**Tnnc1 – Troponin C, slow skeletal and cardiac muscles in Rattus norvegicus**

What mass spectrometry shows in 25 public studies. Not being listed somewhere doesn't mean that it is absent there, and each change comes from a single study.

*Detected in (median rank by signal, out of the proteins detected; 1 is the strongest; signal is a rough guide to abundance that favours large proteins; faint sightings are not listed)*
• atrial cardiomyocytes  no. 32 of 4400 (1 study)
• heart left ventricle  no. 47 of 3300 (5 studies, 40 to 410)
• heart  no. 60 of 3200 (8 studies, middle half 40 to 110)
• primitive heart tube  no. 120 of 7100 (1 study)
• left atrium  no. 240 of 5600 (1 study)
• right atrium  no. 290 of 5700 (1 study)
• right ventricle  no. 330 of 5300 (1 study)
• cardiomyocytes  no. 310 of 4000 (3 studies, 37 to 810)
• left ventricle  no. 480 of 5400 (1 study)
• plantaris muscle  no. 310 of 1100 (1 study)
• cardiomyocyte-neuron co-culture  no. 710 of 2500 (1 study)
• skeletal muscle  no. 1100 of 3400 (1 study)
• heart primordium  no. 3300 of 7200 (1 study)

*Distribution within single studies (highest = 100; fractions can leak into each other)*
• skeletal muscle 100, lung 11

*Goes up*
• after vs before heartbeat initiation at E10.0 — heart primordia of Wistar rat embryos at embryonic day 10.0 — 2.3× (n=3)
• 1 day of differentiation vs undifferentiated myoblasts — membrane-enriched fraction of rat L6 myoblast cell line differentiated into myotubes — 2.8× (n=3)
• 3 days of differentiation vs undifferentiated myoblasts — membrane-enriched fraction of rat L6 myoblast cell line differentiated into myotubes — 3× (n=3)
• 7-day myotubes vs undifferentiated myoblasts — membrane-enriched fraction of rat L6 myoblast cell line differentiated into myotubes — 1.7× (n=3)

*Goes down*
• Tbx18 transduction vs GFP transduction — neonatal rat ventricular myocytes in culture — 1.3× (n=5)

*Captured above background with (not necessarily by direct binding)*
• biotinylated (+H2O2) vs non-activated (-H2O2) Cavβ2b-APEX2 pull-down — streptavidin pull-downs from adult rat cardiomyocytes expressing Cavβ2b-V5-APEX2, treated with biotin-phenol — 8.3× (n=3)

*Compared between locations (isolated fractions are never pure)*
• cardiac fibroblasts vs cardiomyocytes — Rattus norvegicus — quantified only in cardiomyocytes (n=3)
• left atrium vs left ventricle — heart tissue of rats — 2.1× higher (n=3)
• leg muscle vs kidney — Rattus norvegicus — quantified only in leg muscle (n=4)